TG 20:5_36:3

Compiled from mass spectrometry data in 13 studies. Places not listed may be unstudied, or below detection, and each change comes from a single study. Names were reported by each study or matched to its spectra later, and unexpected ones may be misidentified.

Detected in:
- blood plasma (Homo sapiens) | 4 studies
- liver (Mus musculus) | 2 studies
- blood plasma (Mus musculus) | 2 studies
- blood serum (Homo sapiens) | 1 study
- umbilical cord blood plasma (Homo sapiens) | 1 study
- liver tumor (Mus musculus) | 1 study
- white adipose tissue (Myotis lucifugus) | 1 study
- liver (Rattus norvegicus) | 1 study

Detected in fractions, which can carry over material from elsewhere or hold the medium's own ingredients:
- SH-SY5Y cells, endolysosomes (Homo sapiens) | 1 study

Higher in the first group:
- long-chain triglyceride ketogenic diet vs control diet — plasma of mice bearing A375 human melanoma xenografts — 2.8× (n=11)
- LCT-MCT ketogenic diet vs control diet — plasma of mice bearing A375 human melanoma xenografts — 3.2× (n=10)
- long-chain triglyceride ketogenic diet vs control diet — plasma of mice bearing WM3000 human melanoma xenografts — 5.4× (n=12)
- LCT-MCT ketogenic diet vs control diet — plasma of mice bearing WM3000 human melanoma xenografts — 6.2× (n=12); this study has 4 more such comparisons
- streptozotocin-induced diabetes (16 weeks) vs non-diabetic vehicle — blood plasma of adult male FVB/NJ mice — 2.6× (n=6)
- high fat diet vs control diet, both PBS injected — liver of adult male C57BL/6N mice — 3.6× (n=4)